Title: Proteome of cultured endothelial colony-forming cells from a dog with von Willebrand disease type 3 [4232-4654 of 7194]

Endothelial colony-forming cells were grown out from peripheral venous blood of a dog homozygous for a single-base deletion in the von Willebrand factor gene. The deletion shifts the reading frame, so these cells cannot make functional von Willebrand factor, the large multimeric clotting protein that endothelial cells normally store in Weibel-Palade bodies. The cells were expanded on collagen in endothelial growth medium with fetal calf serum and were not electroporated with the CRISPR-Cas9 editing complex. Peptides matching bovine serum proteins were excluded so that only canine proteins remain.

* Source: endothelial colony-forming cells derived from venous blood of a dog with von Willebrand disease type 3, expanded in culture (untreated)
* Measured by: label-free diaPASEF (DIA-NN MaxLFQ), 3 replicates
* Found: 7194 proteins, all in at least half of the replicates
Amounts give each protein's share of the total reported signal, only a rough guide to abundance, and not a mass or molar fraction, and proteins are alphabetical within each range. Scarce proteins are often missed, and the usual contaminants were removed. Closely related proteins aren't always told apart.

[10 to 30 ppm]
* A0A8C0M2I5 – WD repeat-containing protein 26
* A0A8C0M3P7 – Cytochrome P450
* A0A8C0MDE2 – Coiled-coil domain-containing protein 43
* A0A8C0NMR4 – RRM domain-containing protein
* A0A8C0NZL2 – Zinc finger MYND-type containing 8
* A0A8C0Q8I3 – Negative elongation factor E
* A0A8C0QC95 – Uncharacterized protein
* A0A8C0S7P2 – Tumor necrosis factor alpha-induced protein 2
* A0A8C0SP22 – Transmembrane protein 65
* A0A8C0SP54 – SEC7 domain-containing protein
* A0A8C0TCF4 – TAFH domain-containing protein
* AAMP – Angio-associated migratory cell protein
* AARSD1 – Alanyl-tRNA editing protein Aarsd1
* ABCA5 – Cholesterol transporter ABCA5
* ABCB7 – Iron-sulfur clusters transporter ABCB7, mitochondrial
* ABCD1 – ATP binding cassette subfamily D member 1
* ABCF3 – ATP-binding cassette sub-family F member 3
* ABHD6 – Monoacylglycerol lipase ABHD6
* ACBD5 – Acyl-CoA-binding domain-containing protein 5
* ACCS – Exostosin-2
* ACYP1 – Acylphosphatase
* ADI1 – Acireductone dioxygenase
* ADNP – Activity-dependent neuroprotector homeobox protein
* AFG2A – ATPase family gene 2 protein homolog A
* AFTPH – Aftiphilin
* AGO1 – Protein argonaute-1
* AGPAT1 – 1-acyl-sn-glycerol-3-phosphate acyltransferase
* AGPAT4 – 1-acyl-sn-glycerol-3-phosphate acyltransferase delta
* AKAP1 – A-kinase anchoring protein 1
* AKT3 – non-specific serine/threonine protein kinase
* ALG3 – Dol-P-Man:Man(5)GlcNAc(2)-PP-Dol alpha-1,3-mannosyltransferase
* ALG6 – Alpha-1,3-glucosyltransferase
* AMMECR1L – AMMECR1 like
* ANKRD13A – Ankyrin repeat domain 13A
* ANKRD28 – Ankyrin repeat domain 28
* APBA3 – Amyloid-beta A4 precursor protein-binding family A member 3
* APBB1 – Amyloid beta protein binding family B member 1
* APIP – Methylthioribulose-1-phosphate dehydratase
* ARL2BP – ADP-ribosylation factor-like protein 2-binding protein
* ARL6IP4 – ADP-ribosylation factor-like protein 6-interacting protein 4
* ARL8A – ARF like GTPase 8A
* ARRB1 – Beta-arrestin-1
* ATG9A – Autophagy-related protein 9
* ATP2B2 – Calcium-transporting ATPase
* ATP6V0A2 – V-type proton ATPase subunit a
* AUP1 – Lipid droplet-regulating VLDL assembly factor AUP1
* B4GALT1 – Beta-1,4-galactosyltransferase
* BDH1 – D-beta-hydroxybutyrate dehydrogenase, mitochondrial
* BIN3 – Bridging integrator 3
* BORCS6 – BLOC-1 related complex subunit 6
* BRCC3 – Lys-63-specific deubiquitinase
* C10H12orf75 – Overexpressed in colon carcinoma 1 protein
* C4H1orf198 – DUF4706 domain-containing protein
* CA5B – Carbonic anhydrase
* CALCRL – Calcitonin gene-related peptide type 1 receptor
* CAMLG – Guided entry of tail-anchored proteins factor
* CARKD – ATP-dependent (S)-NAD(P)H-hydrate dehydratase
* CASKIN2 – Caskin-2
* CCDC127 – Coiled-coil domain containing 127
* CCDC25 – Coiled-coil domain-containing protein 25
* CCDC51 – Coiled-coil domain containing 51
* CCDC88A – Coiled-coil domain containing 88A
* CCS – Copper chaperone for superoxide dismutase
* CCZ1 – CCZ1 homolog, vacuolar protein trafficking and biosis associated
* CDC16 – Cell division cycle 16
* CDC40 – Pre-mRNA-processing factor 17
* CDC42EP3 – CDC42 effector protein 3
* CERS5 – sphingosine N-acyltransferase
* CFAP36 – Cilia- and flagella-associated protein 36
* CHMP2B – Charged multivesicular body protein 2B
* CHMP4A – Charged multivesicular body protein 4A
* CHN1 – Chimaerin
* CIP2A – Cellular inhibitor of PP2A
* CLASRP – CLK4 associating serine/arginine rich protein
* CNOT10 – CCR4-NOT transcription complex subunit 10
* CNOT2 – CCR4-NOT transcription complex subunit 2
* CNOT6L – poly(A)-specific ribonuclease
* CNOT7 – poly(A)-specific ribonuclease
* COG8 – Conserved oligomeric Golgi complex subunit 8
* COL15A1 – Collagen alpha-1(XV) chain
* COL1A1 – Collagen type I alpha 1 chain
* COMMD5 – COMM domain-containing protein 5
* COQ5 – 2-methoxy-6-polyprenyl-1,4-benzoquinol methylase, mitochondrial
* COX16 – Cytochrome c oxidase assembly protein COX16 homolog, mitochondrial
* CREG1 – Cellular repressor of E1A stimulateds 1
* CRELD2 – protein disulfide-isomerase
* CSNK1G3 – non-specific serine/threonine protein kinase
* CSRP2 – Cysteine and glycine-rich protein 2
* CUL4B – Cullin-4B
* DBR1 – Lariat debranching enzyme
* DCAF15 – DDB1 and CUL4 associated factor 15
* DCAF5 – DDB1- and CUL4-associated factor 5
* DCP1B – 5'-(N(7)-methylguanosine 5'-triphospho)-[mRNA] hydrolase
* DDX49 – Probable ATP-dependent RNA helicase DDX49
* DDX50 – ATP-dependent RNA helicase DDX50
* DENND3 – DENN domain-containing protein 3
* DHRS7B – Dehydrogenase/reductase SDR family member 7B
* DHX16 – Pre-mRNA-splicing factor ATP-dependent RNA helicase DHX16
* DHX8 – ATP-dependent RNA helicase DHX8
* DIMT1 – rRNA adenine N(6)-methyltransferase
* DNAJC16 – DnaJ homolog subfamily C member 16
* DNAJC19 – Mitochondrial import inner membrane translocase subunit TIM14
* DNTTIP2 – Deoxynucleotidyltransferase terminal interacting protein 2
* DPH6 – Diphthine--ammonia ligase
* DUS3L – tRNA-dihydrouridine(47) synthase
* DUSP23 – Dual specificity protein phosphatase 23
* EHMT2 – [histone H3]-lysine(9) N-methyltransferase
* EIF4EBP2 – Eukaryotic translation initiation factor 4E binding protein 2
* ELP4 – Elongator complex protein 4
* ENPP1 – Ectonucleotide pyrophosphatase/phosphodiesterase family member 1
* ERF – ETS2 repressor factor
* ERGIC2 – Endoplasmic reticulum-Golgi intermediate compartment protein
* ERGIC3 – Endoplasmic reticulum-Golgi intermediate compartment protein
* EXOSC2 – Exosome complex component RRP4
* EXOSC6 – Exosome complex component MTR3
* FADS1 – Fatty acid desaturase domain-containing protein
* FAHD2A – Potassium voltage-gated channel interacting protein 3
* FAM120C – Family with sequence similarity 120 member C
* FAM168A – Family with sequence similarity 168 member A
* FAM43A – Family with sequence similarity 43 member A
* FAM50A – Family with sequence similarity 50 member A
* FBXO21 – F-box protein 21
* FBXW11 – F-box and WD repeat domain containing 11
* FCHSD2 – F-BAR and double SH3 domains protein 2
* FNBP4 – Formin-binding protein 4
* FOXK2 – Forkhead box protein K2
* FOXO1 – Forkhead box protein O1
* FOXP1 – Forkhead box P1
* FRMD8 – FERM domain-containing protein 8
* FTSJ1 – Putative tRNA (cytidine(32)/guanosine(34)-2'-O)-methyltransferase
* FTSJ3 – pre-rRNA processing protein FTSJ3
* GALT – Galactose-1-phosphate uridylyltransferase
* GBGT1 – Globoside alpha-1,3-N-acetylgalactosaminyltransferase 1
* GDE1 – Glycerophosphodiester phosphodiesterase 1
* GEMIN2 – Gem-associated protein 2
* GFOD2 – Glucose-fructose oxidoreductase domain-containing protein 2
* GGACT – Gamma-glutamylaminecyclotransferase
* GNE – Bifunctional UDP-N-acetylglucosamine 2-epimerase/N-acetylmannosamine kinase
* GNL3L – Guanine nucleotide-binding protein-like 3-like protein
* GPSM1 – G-protein-signaling modulator 1
* GRWD1 – Glutamate-rich WD repeat-containing protein 1
* GTPBP10 – GTP-binding protein 10
* GUCA1B – Small ribosomal subunit protein uS10m
* HAUS5 – HAUS augmin like complex subunit 5
* HAUS8 – HAUS augmin like complex subunit 8
* HCCS – Holocytochrome c-type synthase
* HDAC6 – Protein deacetylase HDAC6
* HDAC7 – Histone deacetylase
* HDDC3 – Guanosine-3',5'-bis(diphosphate) 3'-pyrophosphohydrolase MESH1
* HERC1 – HECT-type E3 ubiquitin transferase
* HEXIM1 – HEXIM P-TEFb complex subunit 1
* HGD – Rab-like protein 3
* HIGD1A – HIG1 hypoxia inducible domain family member 1A
* HK2 – Hexokinase-2
* HOXD8 – Homeobox protein Hox-D8
* HSD17B8 – (3R)-3-hydroxyacyl-CoA dehydrogenase
* HSPBP1 – Hsp70-binding protein 1
* HTATSF1 – 17S U2 SnRNP complex component HTATSF1
* HTRA2 – Serine protease HTRA2, mitochondrial
* HYAL3 – Interferon-related developmental regulator 2
* IFNGR1 – Interferon gamma receptor 1
* IGFBP7 – Insulin-like growth factor-binding protein 7
* INIP – SOSS complex subunit C
* INTS14 – Integrator complex subunit 14
* INTS7 – Integrator complex subunit 7
* IPO11 – Importin-11
* ISCU – Iron-sulfur cluster assembly enzyme ISCU
* ITPK1 – Inositol-tetrakisphosphate 1-kinase
* KCTD10 – Potassium channel tetramerization domain containing 10
* KDM1B – [histone-H3]-N(6),N(6)-dimethyl-L-lysine(4) FAD-dependent demethylase
* KIAA0319L – KIAA0319 like
* KIAA1191 – Putative monooxygenase p33MONOX
* KIF15 – Kinesin-like protein KIF15
* KIRREL1 – Kin of IRRE-like protein 1
* KLHL20 – Kelch-like protein 20
* LAMA5 – Laminin subunit alpha-5
* LARP4B – La ribonucleoprotein 4B
* LCORL – Ligand dependent nuclear receptor corepressor like
* LOC102151399 – Ribosome biogenesis protein NSA2 homolog
* LOC102156511 – RALBP1 associated Eps domain containing 1
* LOC119868860 – Large ribosomal subunit protein bL21m
* LOC119877163 – GPN-loop GTPase
* LOC119877641 – NF-kappa-B inhibitor-interacting Ras-like protein 2
* LOC478184 – Pre-mRNA-splicing factor SYF2
* LOXL2 – Lysyl oxidase homolog
* LYRM4 – LYR motif containing 4
* MACO1 – Macoilin
* MALT1 – Paracaspase
* MAN2C1 – alpha-mannosidase
* MAOA – Amine oxidase
* MAP3K3 – mitogen-activated protein kinase kinase kinase
* MAP4K3 – Mitogen-activated protein kinase kinase kinase kinase
* MAPK8 – Stress-activated protein kinase JNK
* MCL1 – MCL1 apoptosis regulator, BCL2 family member
* MED13L – Mediator of RNA polymerase II transcription subunit 13
* MEN1 – Menin
* MET – Hepatocyte growth factor receptor
* METTL1 – tRNA (guanine-N(7)-)-methyltransferase
* METTL13 – eEF1A lysine and N-terminal methyltransferase
* MGA – MAX gene-associated protein
* MGAT5 – alpha-1,6-mannosyl-glycoprotein 6-beta-N-acetylglucosaminyltransferase
* MICU1 – Calcium uptake protein 1, mitochondrial
* MINDY3 – Ubiquitin carboxyl-terminal hydrolase MINDY
* MIPEP – Mitochondrial intermediate peptidase
* MLXIP – MLX interacting protein
* MON2 – Protein MON2 homolog
* MRC2 – C-type mannose receptor 2
* MRM3 – Mitochondrial rRNA methyltransferase 3
* MRPL11 – Large ribosomal subunit protein uL11m
* MRPL16 – Large ribosomal subunit protein uL16m
* MRPL22 – Large ribosomal subunit protein uL22m
* MRPL38 – Large ribosomal subunit protein mL38
* MRPL46 – Large ribosomal subunit protein mL46
* MRPL50 – Large ribosomal subunit protein mL50
* MRPL9 – Large ribosomal subunit protein bL9m
* MRPS18B – Small ribosomal subunit protein mS40
* MRPS24 – Mitochondrial ribosomal protein S24
* MRPS25 – Small ribosomal subunit protein mS25
* MSH3 – DNA mismatch repair protein MSH3
* MTFR1L – Mitochondrial fission regulator
* MTMR12 – Myotubularin-related protein 12
* MTPAP – Mitochondrial poly(A) polymerase
* MTRES1 – Mitochondrial transcription rescue factor 1
* NAA30 – N-alpha-acetyltransferase 30
* NADSYN1 – Glutamine-dependent NAD(+) synthetase
* NCAPG – Non-SMC condensin I complex subunit G
* NDC80 – Kinetochore protein NDC80
* NDRG2 – Protein NDRG2
* NDUFAF7 – Protein arginine methyltransferase NDUFAF7, mitochondrial
* NEDD4L – E3 ubiquitin-protein ligase NEDD4-like
* NFATC3 – Lysosomal phospholipase A and acyltransferase
* NFKBIB – NFKB inhibitor beta
* NFRKB – Nuclear factor related to kappa-B-binding protein
* NHERF1 – Na(+)/H(+) exchange regulatory cofactor NHE-RF
* NID1 – Nidogen-1
* NIP7 – 60S ribosome subunit biogenesis protein NIP7 homolog
* NOC3L – Nucleolar complex protein 3 homolog
* NOL6 – Nucleolar protein 6
* NSDHL – Sterol-4-alpha-carboxylate 3-dehydrogenase, decarboxylating
* NSMCE4A – Non-structural maintenance of chromosomes element 4
* NTN5 – Hydroxysteroid 17-beta dehydrogenase 14
* NUBP1 – Cytosolic Fe-S cluster assembly factor NUBP1
* NUBP2 – Cytosolic Fe-S cluster assembly factor NUBP2
* NUDT16 – U8 snoRNA-decapping enzyme
* NUDT4 – diphosphoinositol-polyphosphate diphosphatase
* OGFOD1 – 2-oxoglutarate and iron dependent oxygenase domain containing 1
* OSBPL5 – Oxysterol-binding protein
* PAIP2 – Polyadenylate-binding protein-interacting protein 2
* PALMD – Palmdelphin
* PARD3 – Partitioning defective 3 homolog
* PBXIP1 – PBX homeobox interacting protein 1
* PCBP4 – Poly(rC)-binding protein 4
* PCNT – Pericentrin
* PCYT2 – Ethanolamine-phosphate cytidylyltransferase
* PDCD2 – Programmed cell death protein 2
* PEX1 – Peroxisomal ATPase PEX1
* PEX11B – Peroxisomal biosis factor 11 beta
* PEX3 – Peroxisomal biogenesis factor 3
* PHAF1 – Phagophore assembly factor 1
* PHF20L1 – PHD finger protein 20-like protein 1
* PHF6 – PHD finger protein 6
* PHKB – Phosphorylase b kinase regulatory subunit
* PICK1 – PRKCA-binding protein
* PIK3C3 – Phosphatidylinositol 3-kinase catalytic subunit type 3
* PJA2 – RING-type E3 ubiquitin transferase
* PLEKHG2 – Pleckstrin homology and RhoGEF domain containing G2
* PLPP3 – Phospholipid phosphatase 3
* PNO1 – RNA-binding protein PNO1
* PNPO – Pyridoxine-5'-phosphate oxidase
* POLB – DNA polymerase
* POLR2D – DNA-directed RNA polymerase II subunit RPB4
* POM121C – POM121 transmembrane nucleoporin C
* PPP1R12C – Protein phosphatase 1 regulatory subunit
* PPP1R37 – Protein phosphatase 1 regulatory subunit 37
* PRAG1 – PEAK1 related, kinase-activating pseudokinase 1
* PRKAB2 – 5'-AMP-activated protein kinase subunit beta-1
* PRKCI – Protein kinase C iota type
* PRPSAP1 – Phosphoribosyl pyrophosphate synthetase associated protein 1
* PSME3IP1 – Proteasome activator subunit 3 interacting protein 1
* PTPRK – Receptor-type tyrosine-protein phosphatase kappa
* PUS1 – Pseudouridylate synthase 1 homolog
* R3HDM2 – R3H domain containing 2
* RAB34 – Ras-related protein Rab-34
* RAB6B – Ras-related protein Rab-6B
* RAD17 – Cell cycle checkpoint protein RAD17
* RAMAC – RNA guanine-7 methyltransferase activating subunit
* RANBP9 – RAN binding protein 9
* RAP2A – Ras-related protein Rap-2
* RBBP5 – Retinoblastoma-binding protein 5
* RBBP6 – E3 ubiquitin-protein ligase RBBP6
* RBL2 – Retinoblastoma-like protein 2
* RBM26 – RNA binding motif protein 26
* RFC2 – Replication factor C subunit 2
* RFC3 – Replication factor C subunit 3
* RHBDF1 – Inactive rhomboid protein
* RHBDF2 – Inactive rhomboid protein
* RHOJ – Ras homolog family member J
* RIC8A – Synembryn
* RIN2 – Ras and Rab interactor 2
* RIOX1 – Bifunctional lysine-specific demethylase and histidyl-hydroxylase
* RNF14 – E3 ubiquitin-protein ligase RNF14
* RNF213 – RING-type E3 ubiquitin transferase
* RNF214 – Ring finger protein 214
* RNF220 – E3 ubiquitin-protein ligase RNF220
* RPS6KA5 – Ribosomal protein S6 kinase alpha-5
* RPTOR – Regulatory-associated protein of mTOR
* RRP1 – Ribosomal RNA processing 1
* RRP9 – U3 small nucleolar RNA-interacting protein 2
* RTF1 – RNA polymerase-associated protein RTF1 homolog
* RTN4IP1 – NAD(P)H oxidoreductase RTN4IP1, mitochondrial
* RUFY3 – RUN and FYVE domain containing 3
* S100A1 – Protein S100
* S100A2 – Protein S100
* SAAL1 – Protein SAAL1
* SACS – Sacsin
* SAP30BP – SAP30 binding protein
* SARS2 – Serine--tRNA ligase, mitochondrial
* SCAPER – S-phase cyclin A associated protein in the ER
* SCRN3 – Secernin 3
* SCYL2 – SCY1-like protein 2
* SELENOS – Selenoprotein S
* SENP6 – Sentrin-specific protease 6
* SEPTIN6 – Septin
* SERAC1 – Protein SERAC1
* SESTD1 – SEC14 domain and spectrin repeat-containing protein 1
* SGMS1 – Phosphatidylcholine:ceramide cholinephosphotransferase 1
* SH3D19 – SH3 domain-containing protein
* SIK2 – non-specific serine/threonine protein kinase
* SLC12A4 – K-Cl cotransporter
* SLC12A9 – Solute carrier family 12 member 9
* SLC1A4 – Amino acid transporter
* SLC27A3 – long-chain-fatty-acid--CoA ligase
* SLC43A3 – Solute carrier family 43 member 3
* SLC4A7 – Anion exchange protein
* SLC9A1 – Sodium/hydrogen exchanger
* SMAP2 – Small ArfGAP2
* SMARCAD1 – SWI/SNF-related matrix-associated actin-dependent regulator of chromatin subfamily A containing DEAD/H box 1
* SMDT1 – Essential MCU regulator, mitochondrial
* SMG6 – Telomerase-binding protein EST1A
* SMN – Survival motor neuron
* SNAPIN – Biogenesis of lysosome-related organelles complex 1 subunit 7
* SNRK – SNF-related serine/threonine-protein kinase
* SNX30 – Sorting nexin-30
* SP100 – SP100 nuclear antigen
* SPECC1 – Sperm antigen with calponin homology and coiled-coil domains 1
* SPG7 – SPG7 matrix AAA peptidase subunit, paraplegin
* STARD10 – START domain-containing protein 10
* STARD3 – StAR related lipid transfer domain containing 3
* STAU2 – Double-stranded RNA-binding protein Staufen homolog 2
* STEEP1 – STING ER exit protein
* STX18 – Syntaxin-18
* SUPV3L1 – ATP-dependent RNA helicase SUPV3L1, mitochondrial
* SURF1 – SURF1-like protein
* SYT7 – Synaptotagmin-7
* TAF5 – Transcription initiation factor TFIID subunit 5
* TANGO6 – Hyaluronan synthase 3
* TAOK1 – non-specific serine/threonine protein kinase
* TBC1D13 – TBC1 domain family member 13
* TBC1D23 – TBC1 domain family member 23
* TBC1D25 – TBC1 domain family member 25
* TERF2IP – Telomeric repeat-binding factor 2-interacting protein 1
* THEM4 – Acyl-coenzyme A thioesterase THEM4
* TIMM21 – Mitochondrial import inner membrane translocase subunit Tim21
* TIMM29 – Translocase of inner mitochondrial membrane 29
* TIMM8B – Mitochondrial import inner membrane translocase subunit Tim8 B
* TLE2 – TLE family member 2, transcriptional corepressor
* TMED3 – Transmembrane p24 trafficking protein 3
* TMEM106B – Transmembrane protein 106B
* TMEM126A – Transmembrane protein 126A
* TMEM205 – Transmembrane protein 205
* TMLHE – Trimethyllysine dioxygenase, mitochondrial
* TNK2 – Activated CDC42 kinase 1
* TNRC6C – Trinucleotide repeat-containing gene 6C protein
* TOMM34 – Mitochondrial import receptor subunit TOM34
* TRAF7 – E3 ubiquitin-protein ligase TRAF7
* TRAPPC12 – Trafficking protein particle complex subunit 12
* TRIAP1 – TP53 regulated inhibitor of apoptosis 1
* TRIM16 – Tripartite motif containing 16
* TRIM3 – Tripartite motif-containing protein 3
* TRIM4 – Tripartite motif containing 4
* TSC2 – Tuberin
* TSPAN14 – Tetraspanin 14
* TTC5 – Tetratricopeptide repeat protein 5
* TTC9C – Tetratricopeptide repeat protein 9C
* TTPAL – Alpha tocopherol transfer protein like
* TXNDC15 – Thioredoxin domain containing 15
* TYW5 – tRNA wybutosine-synthesizing protein 5
* UBE2B – E2 ubiquitin-conjugating enzyme
* UBE3C – Ubiquitin-protein ligase E3C
* UBR2 – E3 ubiquitin-protein ligase
* UBR3 – E3 ubiquitin-protein ligase
* UEVLD – UEV and lactate/malate dehyrogenase domains
* UPRT – Uracil phosphoribosyltransferase homolog
* UQCC3 – Ubiquinol-cytochrome-c reductase complex assembly factor 3
* URI1 – Protein phosphatase 1 regulatory subunit 19
* USP19 – Ubiquitin carboxyl-terminal hydrolase 19
* UTP4 – U3 small nucleolar RNA-associated protein 4 homolog
* UTP6 – U3 small nucleolar RNA-associated protein 6 homolog
* UVRAG – UV radiation resistance associated
* VAC14 – Protein VAC14 homolog
* VIPAS39 – Spermatogenesis-defective protein 39 homolog
* VPS33B – Vacuolar protein sorting-associated protein 33B
* VPS37A – Vacuolar protein sorting-associated protein 37A
* VPS37B – VPS37B subunit of ESCRT-I
* VPS52 – Vacuolar protein sorting-associated protein 52 homolog
* WAPL – Wings apart-like protein homolog
* WARS2 – Tryptophan--tRNA ligase, mitochondrial
* WDFY1 – WD repeat and FYVE domain-containing protein 1
* WDR12 – Ribosome biogenesis protein WDR12
* WDR37 – WD repeat-containing protein 37
* WDR46 – WD repeat-containing protein 46
* WDR74 – WD repeat-containing protein 74
* WDR75 – WD repeat-containing protein 75
* WIPI2 – WD repeat domain phosphoinositide-interacting protein 2
* YLPM1 – YLP motif-containing protein 1
* ZC2HC1A – Zinc finger C2HC domain-containing protein 1A
* ZDHHC13 – Palmitoyltransferase
* ZDHHC6 – Palmitoyltransferase
* ZFP36L1 – mRNA decay activator protein ZFP36
* ZNF148 – Zinc finger protein 148
* ZNF281 – Zinc finger protein 281
* ZNF593 – Zinc finger protein 593
* ZNF622 – Cytoplasmic 60S subunit biogenesis factor ZNF622